**Specc1, cytospin-B isoform X1 in Cavia porcellus**

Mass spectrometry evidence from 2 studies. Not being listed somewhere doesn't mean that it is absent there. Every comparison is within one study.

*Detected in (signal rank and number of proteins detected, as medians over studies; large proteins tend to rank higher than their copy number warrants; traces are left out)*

choroid [#2600 of 6700 (1 study)]

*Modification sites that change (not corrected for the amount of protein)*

S313 phosphorylation (XP_005002126.1): aortic constriction plus isoproterenol heart failure vs sham control [left ventricle free wall of guinea pig hearts]: 4.5-fold higher (n=4)
S313 phosphorylation (XP_005002126.1): SB p38 inhibitor treatment vs no inhibitor, both in aortic constriction plus isoproterenol heart failure [left ventricle free wall of guinea pig hearts]: 2.5-fold lower (n=4)